## leuS – Leucine--tRNA ligase, Clostridioides difficile

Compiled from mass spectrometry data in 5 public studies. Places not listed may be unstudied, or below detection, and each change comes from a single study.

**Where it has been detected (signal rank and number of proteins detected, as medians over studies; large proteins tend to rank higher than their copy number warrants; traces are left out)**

- cultured cells (Clostridioides difficile with Agathobacter rectalis): no. 220 of 1700 (1 study)
- cultured cells: no. 280 of 1600 (3 studies, 230 to 490)
- spores: no. 470 of 1100 (1 study)

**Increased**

- Clostridioides difficile 630 grown anaerobically in mGAM medium | co-culture with Agathobacter rectalis vs mono-culture | 2.6× (n=4)

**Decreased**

- spores of Clostridioides difficile 630 vs vegetative cells of Clostridioides difficile 630 grown in culture | spores vs vegetative cells | 1.8× (n=3)